## Macaca fascicularis GIT1 (GIT ArfGAP 1)

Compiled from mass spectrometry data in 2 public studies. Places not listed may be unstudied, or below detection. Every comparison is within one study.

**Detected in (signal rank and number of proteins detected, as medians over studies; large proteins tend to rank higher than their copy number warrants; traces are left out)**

- cerebral cortex; rank 770 of 5300 (1 study)
- spinal cord; rank 1400 of 5200 (1 study)

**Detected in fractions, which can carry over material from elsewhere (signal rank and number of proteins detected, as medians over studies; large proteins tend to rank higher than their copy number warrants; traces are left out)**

- cerebral cortex, synaptosomes; rank 1400 of 7900 (1 study)